EYA4 proximity partners in human HEK293T cells by BioID2 labelling (1 to 200 of 401)

EYA4 belongs to the Eyes Absent family, which act both as transcriptional coactivators of SIX homeobox factors and as unusual tyrosine phosphatases. To map the proteins near EYA4, HEK293T cells transiently expressed EYA4 fused to the promiscuous biotin ligase BioID2 and were fed biotin. Biotinylated proteins were then captured on streptavidin beads and compared with captures from cells expressing the ligase alone.

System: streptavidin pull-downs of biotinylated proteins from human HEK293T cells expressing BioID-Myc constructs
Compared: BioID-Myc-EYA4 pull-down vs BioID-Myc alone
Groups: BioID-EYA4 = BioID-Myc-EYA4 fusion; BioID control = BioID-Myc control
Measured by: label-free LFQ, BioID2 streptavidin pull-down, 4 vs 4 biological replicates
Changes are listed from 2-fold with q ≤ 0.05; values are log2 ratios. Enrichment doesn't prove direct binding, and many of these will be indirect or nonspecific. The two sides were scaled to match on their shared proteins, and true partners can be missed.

Of 3145 proteins tested, 401 were enriched.

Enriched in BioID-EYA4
Protein phosphatase EYA4 (EYA4): +8.7, 4/4 agree; Proline and serine-rich protein 1 (PROSER1): +7.3, 4/4 agree; DNA endonuclease RBBP8 (RBBP8): +7.2, 4/4 agree; Uncharacterized protein C15orf39 (C15orf39): +6.3, 4/4 agree; Atrophin-1 (ATN1): +6.0, 4/4 agree; Mastermind-like protein 1 (MAML1): +5.9, 4/4 agree; Probable JmjC domain-containing histone demethylation protein 2C (JMJD1C): +5.6, 4/4 agree; Fibrosin-1-like protein (FBRSL1): +5.2, 4/4 agree; Zinc finger CCCH domain-containing protein 3 (ZC3H3): +5.0, 4/4 agree; Zinc finger protein 503 (ZNF503): +4.9, 4/4 agree; Melanoma-associated antigen D1 (MAGED1): +4.7, 4/4 agree; KH homology domain-containing protein 4 (KHDC4): +4.5, 4/4 agree; Protein SPT2 homolog (SPTY2D1): +4.4, 4/4 agree; Zinc finger protein 609 (ZNF609): +4.3, 4/4 agree; Probable U3 small nucleolar RNA-associated protein 11 (UTP11): +4.3, 4/4 agree; Casein kinase I isoform epsilon (CSNK1E): +4.2, 4/4 agree; Breast cancer type 2 susceptibility protein (BRCA2): +4.1, 4/4 agree; Aurora kinase A (AURKA): +4.0, 4/4 agree; Cip1-interacting zinc finger protein (CIZ1): +4.0, 4/4 agree.
Leucine-rich repeat-containing protein 42 (LRRC42): +4.0, 4/4 agree; Cytoskeleton-associated protein 2-like (CKAP2L): +4.0, 4/4 agree; Nuclear receptor coactivator 3 (NCOA3): +3.9, 4/4 agree; Outer kinetochore KNL1 complex subunit ZWINT (ZWINT): +3.9, 4/4 agree; B-cell CLL/lymphoma 9 protein (BCL9): +3.8, 4/4 agree; Splicing factor 3B subunit 4 (SF3B4): +3.7, 4/4 agree; RNA-binding protein 14 (RBM14): +3.6, 4/4 agree; Serine/threonine-protein kinase PLK1 (PLK1): +3.6, 4/4 agree; UAP56-interacting factor (FYTTD1): +3.6, 4/4 agree; Trinucleotide repeat-containing gene 6A protein (TNRC6A): +3.6, 4/4 agree; SPATS2-like protein (SPATS2L): +3.5, 4/4 agree; Genetic suppressor element 1 (GSE1): +3.4, 4/4 agree; Ubiquitin-fold modifier 1 (UFM1): +3.4, 4/4 agree; Nuclear receptor corepressor 2 (NCOR2): +3.4, 4/4 agree; RNA-binding protein 42 (RBM42): +3.3, 4/4 agree; BCL-6 corepressor (BCOR): +3.3, 4/4 agree; Zinc finger protein 185 (ZNF185): +3.3, 4/4 agree; G protein pathway suppressor 2 (GPS2): +3.2, 4/4 agree; Cytoplasmic dynein 2 light intermediate chain 1 (DYNC2LI1): +3.2, 4/4 agree.
Transcription factor E2-alpha (TCF3): +3.2, 4/4 agree; Sentrin-specific protease 2 (SENP2): +3.2, 4/4 agree; RNA-binding protein 12 (RBM12): +3.1, 4/4 agree; DNA-binding protein RFX7 (RFX7): +3.1, 4/4 agree; WD repeat-containing protein 25 (WDR25): +3.1, 4/4 agree; DAZ-associated protein 1 (DAZAP1): +3.0, 4/4 agree; Centrosome-associated protein ALMS1 (ALMS1): +3.0, 4/4 agree; Transcription factor Jun (JUN): +2.9, 4/4 agree; Methylcytosine dioxygenase TET2 (TET2): +2.8, 4/4 agree; RNA-binding protein EWS (EWSR1): +2.7, 4/4 agree; Protein arginine N-methyltransferase 9 (PRMT9): +2.7, 3/3 agree; Splicing factor 1 (SF1): +2.7, 4/4 agree; Angiomotin (AMOT): +2.7, 4/4 agree; Nuclear receptor coactivator 1 (NCOA1): +2.7, 4/4 agree; Zinc finger MIZ domain-containing protein 2 (ZMIZ2): +2.6, 4/4 agree; Retroelement silencing factor 1 (RESF1): +2.6, 4/4 agree; Probable fibrosin-1 (FBRS): +2.6, 4/4 agree; KH domain-containing RNA-binding protein QKI (QKI): +2.6, 4/4 agree; Casein kinase I isoform alpha (CSNK1A1/CSNK1A1L): +2.6, 4/4 agree.
LIM domain-binding protein 1 (LDB1): +2.6, 4/4 agree; Protein capicua homolog (CIC): +2.6, 4/4 agree; RNA-binding protein 4 (RBM4): +2.6, 4/4 agree; RNA-binding protein 33 (RBM33): +2.6, 4/4 agree; Protein MCM10 homolog (MCM10): +2.5, 4/4 agree; Zinc finger protein 703 (ZNF703): +2.5, 4/4 agree; Centrosomal protein of 85 kDa (CEP85): +2.5, 4/4 agree; Spermatogenesis-associated protein 2 (SPATA2): +2.5, 4/4 agree; CCR4-NOT transcription complex subunit 4 (CNOT4): +2.5, 4/4 agree; Splicing factor, proline- and glutamine-rich (SFPQ): +2.5, 4/4 agree; Cleavage and polyadenylation specificity factor subunit 5 (NUDT21): +2.4, 4/4 agree; BRD4-interacting chromatin-remodeling complex-associated protein (BICRA): +2.4, 4/4 agree; Trinucleotide repeat-containing gene 6C protein (TNRC6C): +2.4, 4/4 agree; R3H domain-containing protein 1 (R3HDM1): +2.4, 4/4 agree; Tastin (TROAP): +2.4, 4/4 agree; Ubinuclein-2 (UBN2): +2.4, 4/4 agree; Zinc finger MIZ domain-containing protein 1 (ZMIZ1): +2.4, 4/4 agree; E3 SUMO-protein ligase CBX4 (CBX4): +2.4, 4/4 agree; CREB-binding protein (CREBBP): +2.4, 4/4 agree.
Single-stranded DNA-binding protein 3 (SSBP3/SSBP2): +2.3, 3/3 agree; Small nuclear ribonucleoprotein E (SNRPE): +2.3, 4/4 agree; Histone acetyltransferase p300 (EP300): +2.3, 4/4 agree; Uracil-DNA glycosylase (UNG): +2.3, 4/4 agree; Ataxin-1-like (ATXN1L): +2.3, 4/4 agree; Ribonucleoprotein PTB-binding 1 (RAVER1): +2.3, 4/4 agree; G2/mitotic-specific cyclin-B2 (CCNB2): +2.3, 4/4 agree; Roquin-1 (RC3H1): +2.3, 4/4 agree; M-phase phosphoprotein 9 (MPHOSPH9): +2.3, 4/4 agree; Ubiquitin-conjugating enzyme E2 L3 (UBE2L3): +2.3, 4/4 agree; Nuclear receptor coactivator 2 (NCOA2): +2.3, 4/4 agree; Trinucleotide repeat-containing gene 6B protein (TNRC6B): +2.3, 4/4 agree; pre-mRNA 3' end processing protein WDR33 (WDR33): +2.3, 4/4 agree; MAPK regulated corepressor interacting protein 2 (MCRIP2): +2.2, 4/4 agree; Cyclin-K (CCNK): +2.2, 4/4 agree; DNA repair protein RAD51 homolog 3 (RAD51C): +2.2, 4/4 agree; Transcription initiation factor IIA subunit 1 (GTF2A1): +2.2, 4/4 agree; Cleavage and polyadenylation specificity factor subunit 6 (CPSF6): +2.2, 4/4 agree; Trichoplein keratin filament-binding protein (TCHP): +2.2, 4/4 agree.
Ataxin-2-like protein (ATXN2L): +2.2, 4/4 agree; Trafficking protein particle complex subunit 5 (TRAPPC5): +2.2, 4/4 agree; U1 small nuclear ribonucleoprotein C (SNRPC): +2.2, 4/4 agree; Transcription initiation factor TFIID subunit 9 (TAF9): +2.2, 4/4 agree; Proline-, glutamic acid- and leucine-rich protein 1 (PELP1): +2.2, 4/4 agree; Mitotic deacetylase-associated SANT domain protein (MIDEAS): +2.2, 4/4 agree; Mediator of RNA polymerase II transcription subunit 15 (MED15): +2.2, 4/4 agree; Paraspeckle component 1 (PSPC1): +2.1, 4/4 agree; TBC1 domain family member 9B (TBC1D9B): +2.1, 2/2 agree; YTH domain-containing family protein 1 (YTHDF1): +2.1, 4/4 agree; BUB3-interacting and GLEBS motif-containing protein ZNF207 (ZNF207): +2.1, 4/4 agree; Pre-mRNA cleavage complex 2 protein Pcf11 (PCF11): +2.1, 4/4 agree; Tudor domain-containing protein 3 (TDRD3): +2.1, 4/4 agree; CDKN2A-interacting protein (CDKN2AIP): +2.1, 4/4 agree; Aryl hydrocarbon receptor nuclear translocator (ARNT): +2.1, 4/4 agree; Heterogeneous nuclear ribonucleoprotein U-like protein 1 (HNRNPUL1): +2.1, 4/4 agree; Mediator of RNA polymerase II transcription subunit 8 (MED8): +2.1, 4/4 agree; Probable E3 ubiquitin-protein ligase IRF2BPL (IRF2BPL): +2.1, 4/4 agree; Myocyte-specific enhancer factor 2D (MEF2D): +2.1, 4/4 agree.
Centrosomal protein of 295 kDa (CEP295): +2.0, 4/4 agree; YLP motif-containing protein 1 (YLPM1): +2.0, 4/4 agree; Mediator of RNA polymerase II transcription subunit 27 (MED27): +2.0, 4/4 agree; CREB-regulated transcription coactivator 2 (CRTC2): +2.0, 4/4 agree; Inhibitor of growth protein 3 (ING3): +2.0, 4/4 agree; Proline-rich protein 12 (PRR12): +2.0, 4/4 agree; Eukaryotic translation initiation factor 4E transporter (EIF4ENIF1): +2.0, 4/4 agree; Cytoskeleton-associated protein 2 (CKAP2): +2.0, 4/4 agree; Far upstream element-binding protein 1 (FUBP1): +2.0, 4/4 agree; Transcription factor 20 (TCF20): +2.0, 4/4 agree; Pumilio homolog 2 (PUM2): +2.0, 4/4 agree; Motor neuron and pancreas homeobox protein 1 (MNX1): +2.0, 4/4 agree; Nuclear receptor coactivator 6 (NCOA6): +1.9, 4/4 agree; RNA binding protein fox-1 homolog 2 (RBFOX2): +1.9, 4/4 agree; Ubiquitin recognition factor in ER-associated degradation protein 1 (UFD1): +1.9, 4/4 agree; Zinc finger transcription factor Trps1 (TRPS1): +1.9, 4/4 agree; AT-rich interactive domain-containing protein 1A (ARID1A): +1.9, 4/4 agree; Transcription initiation factor TFIID subunit 4 (TAF4): +1.9, 4/4 agree; SR-related and CTD-associated factor 4 (SCAF4): +1.9, 4/4 agree.
Max-binding protein MNT (MNT): +1.9, 4/4 agree; WW domain-containing adapter protein with coiled-coil (WAC): +1.9, 4/4 agree; Mitotic checkpoint serine/threonine-protein kinase BUB1 (BUB1): +1.9, 4/4 agree; RNA-binding protein FUS (FUS): +1.9, 4/4 agree; BRCA2-interacting transcriptional repressor EMSY (EMSY): +1.9, 4/4 agree; Non-POU domain-containing octamer-binding protein (NONO): +1.9, 4/4 agree; Ubinuclein-1 (UBN1): +1.9, 4/4 agree; NADH dehydrogenase [ubiquinone] 1 alpha subcomplex subunit 8 (NDUFA8): +1.9, 4/4 agree; Interferon regulatory factor 2-binding protein 1 (IRF2BP1): +1.9, 4/4 agree; Taperin (TPRN): +1.9, 4/4 agree; Uncharacterized protein KIAA1671 (KIAA1671): +1.9, 4/4 agree; E3 ubiquitin-protein ligase Hakai (CBLL1): +1.9, 4/4 agree; Serine/threonine-protein kinase TAO3 (TAOK3): +1.9, 4/4 agree; Small nuclear ribonucleoprotein-associated proteins B and B' (SNRPB/SNRPN): +1.8, 4/4 agree; Protein Spindly (SPDL1): +1.8, 4/4 agree; R3H domain-containing protein 2 (R3HDM2): +1.8, 4/4 agree; Cell division cycle protein 20 homolog (CDC20): +1.8, 4/4 agree; Interferon regulatory factor 2-binding protein 2 (IRF2BP2): +1.8, 4/4 agree; Probable helicase with zinc finger domain (HELZ): +1.8, 4/4 agree.
Thyroid receptor-interacting protein 6 (TRIP6): +1.8, 4/4 agree; CREB-regulated transcription coactivator 3 (CRTC3): +1.8, 4/4 agree; SWI/SNF-related matrix-associated actin-dependent regulator of chromatin subfamily A member 2 (SMARCA2): +1.8, 4/4 agree; Cleavage stimulation factor subunit 3 (CSTF3): +1.8, 4/4 agree; Retinoblastoma-like protein 1 (RBL1): +1.8, 4/4 agree; Centrosomal protein of 55 kDa (CEP55): +1.8, 4/4 agree; E3 ubiquitin-protein ligase RBBP6 (RBBP6): +1.8, 4/4 agree; Muscleblind-like protein 1 (MBNL1): +1.8, 4/4 agree; MAP7 domain-containing protein 2 (MAP7D2): +1.8, 4/4 agree; PAN2-PAN3 deadenylation complex subunit PAN3 (PAN3): +1.8, 4/4 agree; RNA-binding protein 27 (RBM27): +1.8, 4/4 agree; Ligand-dependent nuclear receptor-interacting factor 1 (LRIF1): +1.8, 4/4 agree; Leukocyte receptor cluster member 8 (LENG8): +1.8, 3/3 agree; WD repeat-containing protein 46 (WDR46): +1.8, 4/4 agree; Ubiquitin-associated protein 2 (UBAP2): +1.8, 4/4 agree; SWI/SNF-related matrix-associated actin-dependent regulator of chromatin subfamily E member 1 (SMARCE1): +1.8, 4/4 agree; Nuclear envelope pore membrane protein POM 121C (POM121C): +1.8, 4/4 agree; Protein PRRC2B (PRRC2B): +1.8, 4/4 agree; PAX-interacting protein 1 (PAXIP1): +1.8, 4/4 agree.
Splicing factor 45 (RBM17): +1.8, 4/4 agree; Cell division cycle and apoptosis regulator protein 1 (CCAR1): +1.8, 4/4 agree; Nuclear receptor corepressor 1 (NCOR1): +1.8, 4/4 agree; Pre-mRNA-splicing factor RBM22 (RBM22): +1.8, 4/4 agree; Pre-mRNA-splicing factor SYF2 (SYF2): +1.7, 4/4 agree; E1A-binding protein p400 (EP400): +1.7, 4/4 agree; Forkhead box protein J3 (FOXJ3): +1.7, 4/4 agree; Transcription elongation regulator 1 (TCERG1): +1.7, 4/4 agree; Cleavage and polyadenylation specificity factor subunit 4 (CPSF4): +1.7, 4/4 agree; Far upstream element-binding protein 2 (KHSRP): +1.7, 4/4 agree; RNA-binding motif, single-stranded-interacting protein 2 (RBMS2): +1.7, 4/4 agree; Transducin-like enhancer protein 4 (TLE4): +1.7, 4/4 agree; U11/U12 small nuclear ribonucleoprotein 35 kDa protein (SNRNP35): +1.7, 3/3 agree; BAG family molecular chaperone regulator 3 (BAG3): +1.7, 4/4 agree.

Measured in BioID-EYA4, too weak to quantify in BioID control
Sine oculis-binding protein homolog (SOBP): 4/4 replicates; RNA-binding protein 4B (RBM4B): 4/4 replicates; Decreased expression in renal and prostate cancer protein (DERPC): 4/4 replicates; Myeloid leukemia factor 1 (MLF1): 4/4 replicates; Protein FAM222B (FAM222B): 4/4 replicates; Inositol hexakisphosphate kinase 2 (IP6K2): 4/4 replicates; Homologous recombination OB-fold protein (HROB): 4/4 replicates; Angiomotin-like protein 1 (AMOTL1): 4/4 replicates; Autism susceptibility gene 2 protein (AUTS2): 4/4 replicates; Nuclear receptor-interacting protein 1 (NRIP1): 4/4 replicates; Probable splicing factor YJU2B (YJU2B): 4/4 replicates.
Vacuolar protein sorting-associated protein 37B (VPS37B): 4/4 replicates; Ribosomal RNA processing protein 36 homolog (RRP36): 4/4 replicates; Coiled-coil domain-containing protein 120 (CCDC120): 4/4 replicates; Mis18-binding protein 1 (MIS18BP1): 4/4 replicates.

Besides the bait itself, the enriched proteins include the mitotic kinases PLK1 and AURKA and mitosis-linked proteins such as ZWINT, CKAP2L and GTSE1. Many transcriptional co-regulators also appear (MAML1, NCOA3, BCL9, ATN1), along with the SIX-binding protein SOBP, which was detected only with the EYA4 fusion, and DNA-repair factors RBBP8, BRCA2 and HROB. Proximity labelling with an overexpressed fusion marks proteins that come close to EYA4, not necessarily direct binding partners.